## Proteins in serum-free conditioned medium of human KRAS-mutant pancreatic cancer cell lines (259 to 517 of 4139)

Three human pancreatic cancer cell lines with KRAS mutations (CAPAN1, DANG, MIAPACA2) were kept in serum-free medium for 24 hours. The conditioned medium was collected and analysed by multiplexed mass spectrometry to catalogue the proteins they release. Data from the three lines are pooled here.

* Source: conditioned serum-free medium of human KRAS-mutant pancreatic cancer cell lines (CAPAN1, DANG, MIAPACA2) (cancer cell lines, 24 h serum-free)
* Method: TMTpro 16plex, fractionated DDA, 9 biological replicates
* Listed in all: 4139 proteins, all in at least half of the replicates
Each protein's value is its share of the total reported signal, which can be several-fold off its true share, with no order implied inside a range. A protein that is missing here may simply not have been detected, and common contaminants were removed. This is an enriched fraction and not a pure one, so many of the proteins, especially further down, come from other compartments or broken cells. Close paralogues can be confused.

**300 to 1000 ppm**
ATP-binding cassette sub-family E member 1 (ABCE1): annotated in: cytoplasm and mitochondrion; 3-ketoacyl-CoA thiolase, mitochondrial (ACAA2): annotated in: mitochondrion; Actin-related protein 2 (ACTR2): annotated in: cytoplasm and cytoskeleton; Actin-related protein 3 (ACTR3): annotated in: cytoplasm and cytoskeleton; Alcohol dehydrogenase class-3 (ADH5): annotated in: cytoplasm; Adenylosuccinate synthetase isozyme 2 (ADSS2): annotated in: cytoplasm and mitochondrion; Apoptosis-inducing factor 1, mitochondrial (AIFM1): annotated in: mitochondrion and cytoplasm; Aminoacyl tRNA synthase complex-interacting multifunctional protein 1 (AIMP1): annotated in: nucleus and cytoplasm; Aldo-keto reductase family 1 member A1 (AKR1A1): annotated in: cytoplasm and cytosol; CD166 antigen (ALCAM): annotated in: cell membrane and cell projection; Fructose-bisphosphate aldolase C (ALDOC); AP-2 complex subunit beta (AP2B1): annotated in: cell membrane and membrane; Acylamino-acid-releasing enzyme (APEH): annotated in: cytoplasm; DNA repair nuclease/redox regulator APEX1 (APEX1): annotated in: nucleus and nucleolus; Apoptosis inhibitor 5 (API5): annotated in: nucleus and cytoplasm; Rho GDP-dissociation inhibitor 2 (ARHGDIB): annotated in: cytoplasm and cytosol; Actin-related protein 2/3 complex subunit 2 (ARPC2): annotated in: cytoplasm and cytoskeleton; Bcl-2-associated transcription factor 1 (BCLAF1): annotated in: cytoplasm and nucleus; Bone morphogenetic protein 1 (BMP1): annotated in: Golgi and secreted; eIF5-mimic protein 2 (BZW1); eIF5-mimic protein 1 (BZW2): annotated in: cytoplasm; Calcyclin-binding protein (CACYBP): annotated in: nucleus and cytoplasm; Calumenin (CALU): annotated in: endoplasmic reticulum and Golgi; Macrophage-capping protein (CAPG): annotated in: nucleus and cytoplasm.
Calpain-2 catalytic subunit (CAPN2): annotated in: cytoplasm and cell membrane; Caprin-1 (CAPRIN1): annotated in: cytoplasm and cytoplasmic ribonucleoprotein granule; F-actin-capping protein subunit beta (CAPZB): annotated in: cytoplasm and cytoskeleton; Carbonyl reductase [NADPH] 1 (CBR1): annotated in: cytoplasm; Chromobox protein homolog 3 (CBX3): annotated in: nucleus; CD2-associated protein (CD2AP): annotated in: cytoplasm and cytoskeleton; Hsp90 co-chaperone Cdc37 (CDC37): annotated in: cytoplasm; Cadherin-1 (CDH1): annotated in: cell junction and adherens junction; Complement factor H (CFH): annotated in: secreted; Cytoskeleton-associated protein 5 (CKAP5): annotated in: cytoplasm and cytoskeleton; CAP-Gly domain-containing linker protein 1 (CLIP1): annotated in: cytoplasm and cytoskeleton; Cytosolic non-specific dipeptidase (CNDP2): annotated in: cytoplasm; Collagen alpha-1(XVIII) chain (COL18A1): annotated in: secreted and extracellular space; Collagen alpha-1(III) chain (COL3A1): annotated in: secreted and extracellular space; Coatomer subunit beta (COPB1): annotated in: cytoplasm and Golgi; Coatomer subunit beta' (COPB2): annotated in: cytoplasm and cytosol; Coatomer subunit gamma-1 (COPG1): annotated in: cytoplasm and Golgi; Coronin-1C (CORO1C): annotated in: cell membrane and cell projection; Coactosin-like protein (COTL1): annotated in: cytoplasm and cytoskeleton; Cysteine-rich secretory protein LCCL domain-containing 2 (CRISPLD2): annotated in: secreted; Chondroitin sulfate proteoglycan 4 (CSPG4): annotated in: cell membrane and apical cell membrane; Catenin alpha-1 (CTNNA1): annotated in: cytoplasm and cytoskeleton; Cathepsin B (CTSB): annotated in: lysosome and melanosome; Dipeptidyl peptidase 1 (CTSC): annotated in: lysosome.
Drebrin (DBN1): annotated in: cytoplasm and cell projection; Decorin (DCN): annotated in: secreted and extracellular space; Dynactin subunit 2 (DCTN2): annotated in: cytoplasm and cytoskeleton; ATP-dependent RNA helicase DDX1 (DDX1): annotated in: nucleus and cytoplasm; Probable ATP-dependent RNA helicase DDX5 (DDX5): annotated in: nucleus and nucleolus; ATP-dependent RNA helicase DHX15 (DHX15): annotated in: nucleus and nucleolus; Protein diaphanous homolog 1 (DIAPH1): annotated in: cell membrane and cell projection; Dihydrolipoyl dehydrogenase, mitochondrial (DLD): annotated in: mitochondrion and nucleus; DNA (cytosine-5)-methyltransferase 1 (DNMT1): annotated in: nucleus; Dipeptidyl peptidase 3 (DPP3): annotated in: cytoplasm and cytosol; Desmoglein-2 (DSG2): annotated in: cell membrane and cell junction; Elongation factor 1-delta (EEF1D): annotated in: nucleus; EF-hand domain-containing protein D2 (EFHD2): annotated in: membrane raft; 116 kDa U5 small nuclear ribonucleoprotein component (EFTUD2): annotated in: nucleus; Eukaryotic translation initiation factor 2A (EIF2A); Eukaryotic translation initiation factor 2 subunit 1 (EIF2S1): annotated in: cytoplasm and stress granule; Eukaryotic translation initiation factor 2 subunit 2 (EIF2S2): annotated in: cytoplasm and cytosol; Eukaryotic translation initiation factor 2 subunit 3 (EIF2S3): annotated in: cytoplasm and cytosol; Eukaryotic translation initiation factor 3 subunit C (EIF3C): annotated in: cytoplasm; Eukaryotic translation initiation factor 3 subunit E (EIF3E): annotated in: cytoplasm and nucleus; Eukaryotic translation initiation factor 3 subunit G (EIF3G): annotated in: cytoplasm and nucleus; Eukaryotic translation initiation factor 3 subunit J (EIF3J): annotated in: cytoplasm; Eukaryotic translation initiation factor 3 subunit L (EIF3L): annotated in: cytoplasm; Eukaryotic initiation factor 4A-I (EIF4A1): annotated in: cytoplasm and perinuclear region.
Eukaryotic translation initiation factor 4B (EIF4B); Eukaryotic translation initiation factor 5 (EIF5): annotated in: cytoplasm; Phenylalanine--tRNA ligase beta subunit (FARSB): annotated in: cytoplasm; Far upstream element-binding protein 1 (FUBP1): annotated in: nucleus; Plasma alpha-L-fucosidase (FUCA2): annotated in: secreted; RNA-binding protein FUS (FUS): annotated in: nucleus; Ras GTPase-activating protein-binding protein 1 (G3BP1): annotated in: cytoplasm and cytosol; Glucose-6-phosphate 1-dehydrogenase (G6PD): annotated in: cytoplasm and cytosol; Stalled ribosome sensor GCN1 (GCN1): annotated in: cytoplasm; Guanine deaminase (GDA); Gamma-glutamylcyclotransferase (GGCT); Gamma-glutamyl hydrolase (GGH): annotated in: secreted and extracellular space; Golgi apparatus protein 1 (GLG1): annotated in: Golgi and cytoplasm; Lactoylglutathione lyase (GLO1); Glyoxalase domain-containing protein 4 (GLOD4): annotated in: mitochondrion; Glutamate dehydrogenase 1, mitochondrial (GLUD1): annotated in: mitochondrion and endoplasmic reticulum; Glutathione synthetase (GSS); Glutathione S-transferase omega-1 (GSTO1): annotated in: cytoplasm and cytosol; General transcription factor II-I (GTF2I): annotated in: cytoplasm and nucleus; Histone H1.5 (H1-5): annotated in: nucleus and chromosome; Histone H4 (H4C1): annotated in: nucleus and chromosome; Histidine--tRNA ligase, cytoplasmic (HARS1): annotated in: cytoplasm; Vigilin (HDLBP): annotated in: cytoplasm and nucleus; Beta-hexosaminidase subunit beta (HEXB): annotated in: lysosome and cytoplasmic vesicle.
Hexokinase-1 (HK1): annotated in: mitochondrion and cytoplasm; Non-histone chromosomal protein HMG-14 (HMGN1): annotated in: nucleus and cytoplasm; Heterogeneous nuclear ribonucleoprotein A3 (HNRNPA3): annotated in: nucleus; Heterogeneous nuclear ribonucleoprotein A/B (HNRNPAB): annotated in: nucleus and cytoplasm; Heterogeneous nuclear ribonucleoprotein D0 (HNRNPD): annotated in: nucleus and cytoplasm; Heterogeneous nuclear ribonucleoprotein L (HNRNPL): annotated in: nucleus and nucleoplasm; Heterogeneous nuclear ribonucleoprotein U-like protein 2 (HNRNPUL2): annotated in: nucleus; Insulin-like growth factor-binding protein 6 (IGFBP6): annotated in: secreted; Integrin beta-1 (ITGB1): annotated in: cell membrane and cell projection; Junction plakoglobin (JUP): annotated in: cell junction and adherens junction; Kinesin-1 heavy chain (KIF5B): annotated in: cytoplasm and cytoskeleton; Ladinin-1 (LAD1): annotated in: secreted and extracellular space; Laminin subunit gamma-2 (LAMC2): annotated in: secreted and extracellular space; Cytosol aminopeptidase (LAP3): annotated in: cytoplasm; Leucine--tRNA ligase, cytoplasmic (LARS1): annotated in: cytoplasm; LIM and SH3 domain protein 1 (LASP1): annotated in: cytoplasm and cell cortex; Galectin-3 (LGALS3): annotated in: cytoplasm and nucleus; LIM domain only protein 7 (LMO7); Leucine-rich repeat flightless-interacting protein 1 (LRRFIP1): annotated in: nucleus and cytoplasm; Alpha-mannosidase 2 (MAN2A1): annotated in: Golgi; Microtubule-associated protein 1B (MAP1B): annotated in: cytoplasm and cytoskeleton; Microtubule-associated protein RP/EB family member 1 (MAPRE1): annotated in: cytoplasm and cytoskeleton; S-adenosylmethionine synthase isoform type-2 (MAT2A); Matrin-3 (MATR3): annotated in: nucleus.
DNA replication licensing factor MCM3 (MCM3): annotated in: nucleus and chromosome; DNA replication licensing factor MCM4 (MCM4): annotated in: nucleus and chromosome; DNA replication licensing factor MCM7 (MCM7): annotated in: nucleus and chromosome; Midkine (MDK): annotated in: secreted; Protein LYRIC (MTDH): annotated in: endoplasmic reticulum and nucleus; Exosome RNA helicase MTR4 (MTREX): annotated in: nucleus and nucleoplasm; Myosin light polypeptide 6 (MYL6); N-alpha-acetyltransferase 15, NatA auxiliary subunit (NAA15): annotated in: cytoplasm and nucleus; Asparagine--tRNA ligase, cytoplasmic (NARS1): annotated in: cytoplasm; Protein Niban 2 (NIBAN2): annotated in: cytoplasm and cytosol; Nidogen-1 (NID1): annotated in: secreted and extracellular space; 28S rRNA (cytosine(4447)-C(5))-methyltransferase (NOP2): annotated in: nucleus and nucleolus; NPC intracellular cholesterol transporter 2 (NPC2): annotated in: secreted and endoplasmic reticulum; NAD(P)H dehydrogenase [quinone] 1 (NQO1): annotated in: cytoplasm and cytosol; Nucleobindin-2 (NUCB2): annotated in: Golgi and membrane; Nuclear ubiquitous casein and cyclin-dependent kinase substrate 1 (NUCKS1): annotated in: nucleus and chromosome; Nuclear migration protein nudC (NUDC): annotated in: cytoplasm and cytoskeleton; Obg-like ATPase 1 (OLA1): annotated in: cytoplasm and nucleus; Proliferation-associated protein 2G4 (PA2G4): annotated in: cytoplasm and nucleus; Platelet-activating factor acetylhydrolase IB subunit beta (PAFAH1B1): annotated in: cytoplasm and cytoskeleton; Bifunctional phosphoribosylaminoimidazole carboxylase/phosphoribosylaminoimidazole succinocarboxamide synthetase (PAICS); Protocadherin-1 (PCDH1): annotated in: cell junction and cell membrane; 28 kDa heat- and acid-stable phosphoprotein (PDAP1); Protein disulfide-isomerase A6 (PDIA6): annotated in: endoplasmic reticulum and cell membrane.
ATP-dependent 6-phosphofructokinase, platelet type (PFKP): annotated in: cytoplasm; 6-phosphogluconate dehydrogenase, decarboxylating (PGD): annotated in: cytoplasm; Phosphoglucomutase-1 (PGM1): annotated in: cytoplasm; Multifunctional procollagen lysine hydroxylase and glycosyltransferase LH3 (PLOD3): annotated in: rough endoplasmic reticulum and endoplasmic reticulum; Phospholipid transfer protein (PLTP): annotated in: secreted and nucleus; Serine/threonine-protein phosphatase 2A 65 kDa regulatory subunit A alpha isoform (PPP2R1A): annotated in: cytoplasm and nucleus; Peroxiredoxin-2 (PRDX2): annotated in: cytoplasm; Thioredoxin-dependent peroxide reductase, mitochondrial (PRDX3): annotated in: mitochondrion and cytoplasm; Peroxiredoxin-5, mitochondrial (PRDX5): annotated in: mitochondrion and cytoplasm; Peroxiredoxin-6 (PRDX6): annotated in: cytoplasm and lysosome; Protein arginine N-methyltransferase 1 (PRMT1): annotated in: nucleus and nucleoplasm; Pre-mRNA-processing factor 19 (PRPF19): annotated in: nucleus and nucleoplasm; Pre-mRNA-processing-splicing factor 8 (PRPF8): annotated in: nucleus; Protein PRRC2C (PRRC2C): annotated in: cytoplasm and stress granule; Phosphoserine aminotransferase (PSAT1); Proteasome subunit alpha type-2 (PSMA2): annotated in: cytoplasm and nucleus; Proteasome subunit alpha type-3 (PSMA3): annotated in: cytoplasm and nucleus; Proteasome subunit alpha type-4 (PSMA4): annotated in: cytoplasm and nucleus; Proteasome subunit alpha type-6 (PSMA6): annotated in: cytoplasm and nucleus; Proteasome subunit alpha type-7 (PSMA7): annotated in: cytoplasm and nucleus; Proteasome subunit beta type-2 (PSMB2): annotated in: cytoplasm and nucleus; Proteasome subunit beta type-5 (PSMB5): annotated in: cytoplasm and nucleus; 26S proteasome regulatory subunit 4 (PSMC1): annotated in: cytoplasm and nucleus; 26S proteasome regulatory subunit 7 (PSMC2): annotated in: cytoplasm.
26S proteasome regulatory subunit 6A (PSMC3): annotated in: cytoplasm and nucleus; 26S proteasome regulatory subunit 6B (PSMC4): annotated in: cytoplasm and nucleus; 26S proteasome regulatory subunit 10B (PSMC6): annotated in: cytoplasm and nucleus; 26S proteasome non-ATPase regulatory subunit 1 (PSMD1); 26S proteasome non-ATPase regulatory subunit 11 (PSMD11): annotated in: nucleus and cytoplasm; 26S proteasome non-ATPase regulatory subunit 13 (PSMD13); 26S proteasome non-ATPase regulatory subunit 3 (PSMD3); Proteasome activator complex subunit 1 (PSME1); Proteasome activator complex subunit 3 (PSME3): annotated in: nucleus and cytoplasm; Polypyrimidine tract-binding protein 1 (PTBP1): annotated in: nucleus; Poly(U)-binding-splicing factor PUF60 (PUF60): annotated in: nucleus; Peroxidasin homolog (PXDN): annotated in: secreted and extracellular space; Glutamine--tRNA ligase (QARS1): annotated in: cytoplasm and cytosol; UV excision repair protein RAD23 homolog B (RAD23B): annotated in: nucleus and cytoplasm; GTP-binding nuclear protein Ran (RAN): annotated in: nucleus and cytoplasm; Ran-specific GTPase-activating protein (RANBP1); Ran GTPase-activating protein 1 (RANGAP1): annotated in: cytoplasm and nucleus; RNA-binding motif protein, X chromosome (RBMX): annotated in: nucleus; Protein RCC2 (RCC2): annotated in: nucleus and nucleolus; Reticulocalbin-1 (RCN1): annotated in: endoplasmic reticulum; Radixin (RDX): annotated in: cell membrane and cytoplasm; Ribonuclease inhibitor (RNH1): annotated in: cytoplasm and nucleus; Aminopeptidase B (RNPEP): annotated in: secreted; Large ribosomal subunit protein uL16 (RPL10): annotated in: cytoplasm.
Large ribosomal subunit protein uL1 (RPL10A): annotated in: cytoplasm; Large ribosomal subunit protein uL13 (RPL13A): annotated in: cytoplasm; Large ribosomal subunit protein eL21 (RPL21): annotated in: cytoplasm and cytosol; Large ribosomal subunit protein eL24 (RPL24): annotated in: cytoplasm; Large ribosomal subunit protein uL30 (RPL7): annotated in: cytoplasm; Large ribosomal subunit protein eL8 (RPL7A): annotated in: cytoplasm; Large ribosomal subunit protein uL2 (RPL8): annotated in: cytoplasm; Small ribosomal subunit protein uS17 (RPS11): annotated in: cytoplasm and nucleus; Small ribosomal subunit protein uS9 (RPS16): annotated in: cytoplasm and nucleus; Small ribosomal subunit protein uS13 (RPS18): annotated in: cytoplasm; Small ribosomal subunit protein eS21 (RPS21): annotated in: cytoplasm and cytosol; Small ribosomal subunit protein eS4, X isoform (RPS4X): annotated in: cytoplasm and nucleus; Small ribosomal subunit protein eS6 (RPS6): annotated in: cytoplasm and nucleus; Small ribosomal subunit protein eS8 (RPS8): annotated in: cytoplasm and membrane; Small ribosomal subunit protein uS4 (RPS9): annotated in: cytoplasm and nucleus; Small ribosomal subunit protein uS2 (RPSA): annotated in: cell membrane and cytoplasm; Ribosomal L1 domain-containing protein 1 (RSL1D1): annotated in: nucleus and nucleolus; RuvB-like 1 (RUVBL1): annotated in: nucleus and nucleoplasm; Protein S100-A6 (S100A6): annotated in: nucleus and cytoplasm; Scaffold attachment factor B1 (SAFB): annotated in: nucleus; U4/U6.U5 tri-snRNP-associated protein 1 (SART1): annotated in: nucleus; Syndecan-4 (SDC4): annotated in: membrane and secreted; 45 kDa calcium-binding protein (SDF4): annotated in: Golgi and cytoplasm; Septin-2 (SEPTIN2): annotated in: cytoplasm and cytoskeleton.
Septin-7 (SEPTIN7): annotated in: cytoplasm and chromosome; Septin-9 (SEPTIN9): annotated in: cytoplasm and cytoskeleton; Leukocyte elastase inhibitor (SERPINB1): annotated in: secreted and cytoplasm; Plasminogen activator inhibitor 2 (SERPINB2): annotated in: cytoplasm and secreted; Serpin B5 (SERPINB5): annotated in: secreted and extracellular space; Serpin B6 (SERPINB6): annotated in: cytoplasm; Glia-derived nexin (SERPINE2): annotated in: secreted and extracellular space; Pigment epithelium-derived factor (SERPINF1): annotated in: secreted and melanosome; Protein SET (SET): annotated in: cytoplasm and cytosol; 14-3-3 protein sigma (SFN): annotated in: cytoplasm and nucleus; Structural maintenance of chromosomes protein 1A (SMC1A): annotated in: nucleus and chromosome; Structural maintenance of chromosomes protein 3 (SMC3): annotated in: nucleus and chromosome; U1 small nuclear ribonucleoprotein 70 kDa (SNRNP70): annotated in: nucleus and nucleoplasm; C-Jun-amino-terminal kinase-interacting protein 4 (SPAG9): annotated in: cytoplasm and perinuclear region; SPARC (SPARC): annotated in: secreted and extracellular space; Kunitz-type protease inhibitor 1 (SPINT1): annotated in: secreted and cytoplasm; Serine/arginine repetitive matrix protein 2 (SRRM2): annotated in: nucleus; FACT complex subunit SSRP1 (SSRP1): annotated in: nucleus and nucleolus; Hsc70-interacting protein (ST13): annotated in: cytoplasm; Activated RNA polymerase II transcriptional coactivator p15 (SUB1): annotated in: nucleus; Tubulin-specific chaperone A (TBCA): annotated in: cytoplasm and cytoskeleton; Thrombospondin-1 (THBS1): annotated in: secreted and cell surface; Thimet oligopeptidase (THOP1): annotated in: cytoplasm; Thyroid hormone receptor-associated protein 3 (THRAP3): annotated in: nucleus and nucleoplasm.
Metalloproteinase inhibitor 1 (TIMP1): annotated in: secreted; Thymosin beta-4 (TMSB4X): annotated in: cytoplasm and cytoskeleton; DNA topoisomerase 1 (TOP1): annotated in: nucleus and nucleolus; Tropomyosin alpha-3 chain (TPM3): annotated in: cytoplasm and cytoskeleton; Translationally-controlled tumor protein (TPT1): annotated in: cytoplasm; Thioredoxin (TXN): annotated in: nucleus and cytoplasm; UDP-N-acetylhexosamine pyrophosphorylase (UAP1): annotated in: cytoplasm and cytosol; E3 ubiquitin-protein ligase UBR4 (UBR4): annotated in: cytoplasm and cytoskeleton; UTP--glucose-1-phosphate uridylyltransferase (UGP2): annotated in: cytoplasm; Regulator of nonsense transcripts 1 (UPF1): annotated in: cytoplasm and p-body; Ubiquitin carboxyl-terminal hydrolase 14 (USP14): annotated in: cytoplasm and cell membrane; Ubiquitin carboxyl-terminal hydrolase 7 (USP7): annotated in: nucleus and cytoplasm; Valine--tRNA ligase (VARS1); Vasodilator-stimulated phosphoprotein (VASP): annotated in: cytoplasm and cytoskeleton; Neurosecretory protein VGF (VGF): annotated in: secreted and cytoplasmic vesicle; Vacuolar protein sorting-associated protein 35 (VPS35): annotated in: cytoplasm and membrane; Tyrosine--tRNA ligase, cytoplasmic (YARS1): annotated in: cytoplasm and nucleus; 14-3-3 protein gamma (YWHAG): annotated in: cytoplasm and cytosol; 14-3-3 protein theta (YWHAQ): annotated in: cytoplasm.